# Mus musculus Ppwd1 (Peptidylprolyl isomerase domain and WD repeat-containing protein 1)

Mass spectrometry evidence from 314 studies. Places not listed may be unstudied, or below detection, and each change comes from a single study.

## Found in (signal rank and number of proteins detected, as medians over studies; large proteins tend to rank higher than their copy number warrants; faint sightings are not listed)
- mammary xenograft tumor (Homo sapiens with Mus musculus)	rank 400 of 8100 (1 study)
- naive CD4+ T cells	rank 680 of 4200 (2 studies, 670 to 680)
- γδT17 cells	rank 870 of 6100 (1 study)
- B cells	rank 870 of 6000 (3 studies, 710 to 1400)
- Th17 cells	rank 950 of 6000 (1 study)
- NSC-34 cells	rank 1000 of 6300 (1 study)
- N9 microglia	rank 1100 of 6300 (1 study)
- lymph node T cells	rank 1200 of 7000 (1 study)
- spleen B cells	rank 1100 of 5900 (2 studies, 990 to 1200)
- pluripotent stem cells	rank 1200 of 7000 (1 study)
- retinal progenitor cells	rank 1100 of 4700 (1 study)
- C2C12 myotubes	rank 1100 of 5400 (2 studies)
- mini-oocytes	rank 1200 of 6000 (1 study)
- spermatogonia	rank 1200 of 5900 (2 studies, 1100 to 1400)
- embryo head	rank 1500 of 7400 (1 study)
- blood progenitor cells	rank 1500 of 8300 (1 study)
- MutuDC cells	rank 1500 of 6400 (1 study)
- embryonic stem cells	rank 1300 of 5000 (24 studies, middle half 1100 to 1600)
- ML-1 cells	rank 1600 of 7000 (1 study)
- anterior presomitic mesoderm	rank 1700 of 7500 (1 study)
- posterior presomitic mesoderm	rank 1700 of 7400 (1 study)
- somites	rank 1700 of 7500 (1 study)
- spinal cord stem cell cultures	rank 1400 of 4900 (1 study)
- gastruloids	rank 1400 of 5000 (1 study)
- activated B cells	rank 1800 of 7800 (2 studies, 1600 to 2000)
- MH22a cells	rank 1700 of 6300 (1 study)
- lineage-negative bone marrow cells	rank 1300 of 4000 (1 study)
- bone marrow inflammatory monocytes	rank 1800 of 6700 (1 study)
- mIMCD-3 cells	rank 1600 of 5100 (2 studies, 1300 to 1800)
- cortical astrocytes	rank 1800 of 6500 (1 study)
- embryonic cerebral cortex	rank 1800 of 6200 (2 studies, 150 to 3400)
- bone marrow pro/pre-B cells	rank 1500 of 4200 (1 study)
- lung fibroblasts	rank 1900 of 7100 (1 study)
- T cells	rank 1800 of 6100 (3 studies, 1200 to 2600)
- spermatocytes	rank 2000 of 7000 (1 study)
- embryo	rank 1800 of 5700 (1 study)
- bone marrow neutrophils	rank 1500 of 4000 (3 studies, 1200 to 2800)
- activated splenocytes	rank 1700 of 5000 (1 study)
- CD4+ T cells	rank 2000 of 7100 (7 studies, 1700 to 2700)
- B16-F10 cells	rank 2100 of 7400 (1 study)
- Th2 cells	rank 2100 of 7200 (2 studies, 1800 to 2300)
- neocortex	rank 1800 of 5100 (1 study)
- kidney medullary cells	rank 1600 of 4200 (1 study)
- activated CD4+ T cells	rank 1700 of 4600 (2 studies, 1600 to 1900)
- head	rank 1900 of 5800 (1 study)
- urine	rank 1100 of 2000 (1 study)
- colon (Mus musculus with Citrobacter rodentium)	rank 1800 of 4700 (1 study)
- natural killer cells	rank 1800 of 4600 (2 studies, 1500 to 2100)
- neuroblastoma tumor	rank 2400 of 8200 (2 studies, 1900 to 3000)
- lung neutrophils	rank 1700 of 4000 (2 studies)
- fetal liver HSPCs	rank 1600 of 3300 (1 study)
- pre-B cells	rank 1500 of 3000 (2 studies, 1300 to 1700)
- naive CD8+ T cells	rank 1900 of 4700 (2 studies, 1400 to 2400)
- thymus	rank 2400 of 7800 (3 studies, 1600 to 2500)
- CD8+ T cells	rank 2300 of 6700 (12 studies, middle half 1800 to 2600)
- cytotoxic T cells	rank 2300 of 6600 (5 studies, 1800 to 3100)
- fibroblasts	rank 2300 of 6400 (2 studies, 2100 to 2500)
- hepatoma cells	rank 2700 of 8600 (1 study)
- glomerular endothelial cells	rank 1800 of 4000 (1 study)
- spinal cord macrophages	rank 2600 of 8400 (1 study)
- marginal zone B cells	rank 2000 of 4900 (1 study)
- splenic marginal zone B cells	rank 2000 of 4900 (1 study)
- ovary	rank 2400 of 6900 (2 studies, 2400 to 2500)
- spleen T cells	rank 1700 of 3300 (1 study)
- podocytes	rank 2600 of 7400 (1 study)
- colon epithelial cells	rank 2600 of 7300 (2 studies, 2300 to 2900)
- T-cell blasts	rank 2000 of 4100 (1 study)
- inhibitory forebrain neurons	rank 1900 of 3800 (1 study)
- glomeruli	rank 3100 of 9700 (1 study)
- blastocyst	rank 2100 of 4400 (3 studies, 2000 to 2700)
- round spermatids	rank 2500 of 6100 (2 studies, 2000 to 2900)
- preCFU-E bone marrow progenitors	rank 2100 of 4400 (1 study)
- small cell lung cancer cells	rank 2400 of 5700 (1 study)
- full-grown oocytes	rank 2100 of 4200 (1 study)
- IMG microglial cells	rank 2900 of 7700 (2 studies, 2100 to 3700)
- preMegE bone marrow progenitors	rank 2100 of 4200 (1 study)
- spleen	rank 2700 of 6600 (11 studies, middle half 2100 to 3000)
- forebrain	rank 2900 of 7600 (1 study)
- AML cells	rank 2500 of 5600 (1 study)
- pancreatic cancer organoids	rank 2400 of 5100 (1 study)
- kidney glomerulus	rank 3100 of 8800 (1 study)
- mast cells	rank 2700 of 6600 (1 study)
- bone marrow monocytes	rank 2200 of 4100 (1 study)
- pancreatic islets	rank 3100 of 8500 (2 studies, 2800 to 3400)
- J774A.1 cells	rank 2600 of 5900 (1 study)
- Ba/F3 cells	rank 2500 of 5300 (2 studies, 2000 to 3000)
- preosteoclasts	rank 2600 of 5600 (1 study)
- RAW264.7 cells (Mus musculus with Streptococcus suis)	rank 1800 of 2800 (1 study)
- MIN6 cells	rank 3200 of 8300 (1 study)
- muscle stem cells	rank 2600 of 5900 (2 studies, 2100 to 3200)
- Neuro-2a cells	rank 2900 of 7200 (2 studies, 1700 to 4200)
- intestine	rank 2300 of 4500 (3 studies, 1600 to 5000)
- synovial fluid cells	rank 1900 of 3100 (1 study)
- colon	rank 3300 of 8800 (3 studies, 2700 to 3300)
- hematopoietic progenitor cells	rank 2800 of 6600 (1 study)
- blood basophils	rank 2100 of 3700 (1 study)
- microglia	rank 2800 of 6200 (7 studies, 2000 to 4400)
- cardiac outflow tract	rank 2800 of 6200 (1 study)
- LLC cells	rank 2600 of 5500 (1 study)
- blood myeloid cells	rank 2800 of 6000 (1 study)
- immortalized bone marrow-derived macrophages	rank 2600 of 5400 (2 studies, 2100 to 3100)
- RAW264.7 cells	rank 2600 of 5300 (3 studies, 1800 to 2600)
- AML12 cells	rank 2800 of 5800 (2 studies, 2100 to 3400)
- liver sinusoidal endothelial cells	rank 2900 of 6500 (1 study)
- spinal cord neural stem cells	rank 2700 of 5400 (1 study)
- neural stem cells	rank 2300 of 4000 (3 studies, 2100 to 2500)
- pancreatic epithelial cells	rank 2700 of 5400 (1 study)
- B16 cells	rank 2800 of 5600 (1 study)
- colon epithelium (Mus musculus with Citrobacter rodentium)	rank 2900 of 6300 (1 study)
- forebrain excitatory neurons	rank 2500 of 4700 (1 study)
- LM3 cells	rank 2800 of 5800 (1 study)
- bone marrow	rank 3300 of 7600 (2 studies, 2800 to 3700)
- testis	rank 3000 of 6600 (6 studies, 1500 to 3900)
- MEF cells	rank 2700 of 5100 (1 study)
- bEnd.3 cells	rank 2800 of 5600 (1 study)
- late 2-cell embryo	rank 2700 of 5200 (2 studies, 2400 to 3100)
- embryonic fibroblasts	rank 3100 of 6500 (18 studies, middle half 2200 to 3700)
- lung adenocarcinoma cells	rank 2800 of 5500 (1 study)
- E0771 cells	rank 3000 of 6000 (1 study)
- large intestine	rank 3300 of 7300 (1 study)
- NIH-3T3 cells	rank 2800 of 5300 (6 studies, 2000 to 3800)
- iKras PDAC cells	rank 2800 of 5100 (1 study)
- Hepa 1-6 cells	rank 3100 of 6100 (2 studies)
- BMA3.1A7 cells	rank 3000 of 5500 (1 study)
- CLU177 cells	rank 2600 of 4100 (1 study)
- mesangial cells	rank 2400 of 3500 (1 study)
- primary neurons	rank 3900 of 9200 (1 study)
- lung tumor	rank 2900 of 5000 (2 studies, 2500 to 3300)
- BV-2 cells	rank 3200 of 6200 (3 studies, 2600 to 3700)
- CGR8 cells	rank 3200 of 6000 (1 study)
- bone marrow-derived macrophages	rank 3300 of 6300 (5 studies, 1600 to 4100)
- cortical neurons (Mus musculus with West Nile virus)	rank 2900 of 4800 (1 study)
- GT1-7 cells	rank 2500 of 3700 (1 study)
- jejunum	rank 3700 of 7600 (2 studies, 3500 to 3800)
- oocytes	rank 2600 of 3900 (3 studies, 2600 to 2700)
- hepatocytes	rank 3600 of 7100 (2 studies, 3000 to 4100)
- induced regulatory T cells	rank 2600 of 3800 (1 study)
- pancreatic cancer cells	rank 3600 of 7100 (1 study)
- intestinal epithelial cells	rank 3600 of 7300 (1 study)
- forearm bone	rank 3400 of 6400 (1 study)
- late 1-cell embryo	rank 3100 of 5200 (2 studies, 2700 to 3500)
- tenocytes	rank 3400 of 6200 (1 study)
- primary myoblasts	rank 3300 of 6000 (1 study)
- femur	rank 3400 of 6200 (1 study)
- Hoxb8-derived macrophages	rank 3100 of 5100 (2 studies, 2800 to 3400)
- C2C12 cells	rank 3700 of 7200 (1 study)
- liver endothelial cells	rank 2800 of 4100 (1 study)
- hippocampus	rank 4000 of 8400 (1 study)
- cortical neurons	rank 3500 of 6200 (4 studies, 2300 to 5400)
- skin fibroblasts	rank 3200 of 5400 (1 study)
- cortical GFP-negative cells	rank 3000 of 4700 (1 study)
- peritoneal macrophages	rank 3700 of 6800 (1 study)
- cultured microglia	rank 3800 of 7000 (1 study)
- liver	rank 3700 of 6800 (23 studies, middle half 3100 to 4300)
- gonadal adipose tissue	rank 3700 of 6400 (1 study)
- Hoxb8 progenitor cells	rank 3200 of 4800 (1 study)
- paw skin	rank 3800 of 6900 (2 studies, 3400 to 4200)
- small intestine	rank 3600 of 6000 (2 studies, 2900 to 4300)
- peritoneal mast cells	rank 3200 of 4700 (1 study)
- pelvis	rank 3600 of 6100 (1 study)
- splenic red pulp macrophages	rank 3800 of 6400 (1 study)
- retina	rank 4000 of 6700 (4 studies, 2100 to 5300)
- cancer-associated fibroblasts	rank 3700 of 5500 (1 study)
- thoracic aorta	rank 4500 of 7900 (1 study)
- subcutaneous adipose tissue	rank 4800 of 8700 (1 study)
- kidney	rank 4400 of 7400 (7 studies, 2900 to 6000)
- brown adipose tissue	rank 4000 of 6100 (3 studies, 2300 to 4400)
- lung	rank 4300 of 7000 (9 studies, middle half 3100 to 4800)
- pancreas	rank 4600 of 7900 (1 study)
- brain	rank 4800 of 8600 (4 studies, 4400 to 5600)
- hypothalamus	rank 4000 of 6000 (1 study)
- visceral adipose tissue	rank 4900 of 8700 (1 study)
- striatum	rank 4900 of 8800 (1 study)
- glomerulus	rank 4500 of 7200 (2 studies, 4100 to 4800)
- stomach	rank 4600 of 7700 (3 studies, 3800 to 5000)
- cerebellum	rank 4300 of 6600 (3 studies, 3200 to 4400)
- subcutaneous white adipose tissue	rank 4500 of 7100 (2 studies, 3500 to 5400)
- cerebral cortex	rank 6000 of 8600 (1 study)

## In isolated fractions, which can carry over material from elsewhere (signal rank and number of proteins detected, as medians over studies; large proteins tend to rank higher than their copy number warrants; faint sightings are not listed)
- epiblast stem cells, chromatin	rank 460 of 4000 (1 study)
- embryonic stem cells, nuclear extract	rank 440 of 3200 (2 studies, 370 to 520)
- early differentiated embryonic stem cells, chromatin	rank 540 of 4200 (1 study)
- embryonic stem cells, chromatin	rank 500 of 3500 (5 studies, 290 to 1200)
- embryonic stem cells, nucleus	rank 730 of 4900 (2 studies, 490 to 970)
- liver, pericentric heterochromatin	rank 510 of 2100 (1 study)
- stem cells, chromatin	rank 940 of 4600 (1 study)
- pluripotent stem cells, chromatin	rank 1100 of 5600 (1 study)

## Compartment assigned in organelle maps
- nucleus, non-chromatin	E14TG2a cells
- nucleus	liver

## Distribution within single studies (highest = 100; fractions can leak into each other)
- glomerular endothelial cells 100, mesangial cells 52, podocytes 40
- thymus 100, spleen 43
- microglia 100, BV-2 cells 84, cultured microglia 26
- fractions of neural stem cells: nucleus 100, cytosol 39, whole 31

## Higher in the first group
- wild-type C. rodentium-attached cells (6 dpi) vs uninfected, in EpCAM+ colonic epithelial cells sorted from distal colon of C57BL/6 mice: 1.3× (n=3)
- CRM12 C. rodentium-attached cells (6 dpi) vs uninfected, in EpCAM+ colonic epithelial cells sorted from distal colon of C57BL/6 mice: 1.3× (n=3)
- 4F mini-oocytes (day 21) vs in vivo fully grown oocytes, in oocyte-like cells (mini-oocytes) induced in culture from mouse embryonic stem cells vs fully grown oocytes collected from ovaries of mice: 3.3× (n=3)
- 8F mini-oocytes (day 21) vs in vivo fully grown oocytes, in oocyte-like cells (mini-oocytes) induced in culture from mouse embryonic stem cells vs fully grown oocytes collected from ovaries of mice: 2.6× (n=3)
- Ddx41 KI/KI knock-in vs wild type, in retina of mice: 1.5× (n=3)
- Pkp2 conditional knockout vs control, in right ventricle of mice: 1.6× (n=5)

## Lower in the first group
- anti-CD40 + IL-4 (40 h) vs naive, in B cells purified from lymph nodes of adult C57BL/6 mice: 1.5× (n=3)
- 4 weeks vs 1 week of age, in brain of C57BL/6J mice: 1.7× (n=9)
- 4 weeks vs 1 week of age, in kidney of C57BL/6J mice: 2.1× (n=10)
- IL-4 and IL-33 vs untreated, in cultured primary mouse mast cells: 1.7× (n=4)
- IgE, IL-4 and IL-33 vs untreated, in cultured primary mouse mast cells: 1.6× (n=4)
- cycloheximide vs control, in mouse NIH/3T3 fibroblasts: 1.7× (n=4)
- postnatal day 5 vs day 2, in oocytes isolated from mouse ovaries: 1.8× (n=6)
- postnatal day 15 vs day 10, in oocytes isolated from mouse ovaries: 2× (n=6)
- 14-week-old vs 4-week-old females, in sciatic nerve of C57BL/6J mice: 1.7× (n=3)
- dietary restriction vs ad libitum feeding, in small intestinal crypts of young mice: 1.7× (n=4)

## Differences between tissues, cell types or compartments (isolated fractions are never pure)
- GFP-positive interneurons vs GFP-negative cells, both sham, in Mus musculus: 3× higher (n=6)
- nuclear extract vs cytosolic fraction, in fractions of E14 mouse embryonic stem cells: 3.3× higher (n=2)
- mesangial cells vs endothelial cells, in Mus musculus: 1.9× lower (n=5)
- nucleus vs whole cell input, in mouse neural stem cells: 3.2× higher (n=4)
- nucleus vs cytosol, in mouse neural stem cells: 2.5× higher (n=4)
- podocytes vs endothelial cells, in Mus musculus: 2.5× lower (n=5)
- TIS vs parental cell lysate, in Mus musculus T-cell blasts: 3.9× lower (n=3)
- exosomes vs parental cell lysate, in Mus musculus T-cell blasts: 5.3× lower (n=3)
- TIS vs parental cell lysate, in Mus musculus T-cell blasts: 5.2× lower (n=3)
- thymus vs spleen, in Mus musculus: 1.9× higher (n=3)

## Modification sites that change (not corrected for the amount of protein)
- S39 phosphorylation (Q8CEC6): high KCl (56 mM, 5 min) vs low KCl (5.6 mM, 5 min), in cultured hippocampal neurons from mouse embryos (DIV21): 1.4× higher (n=4)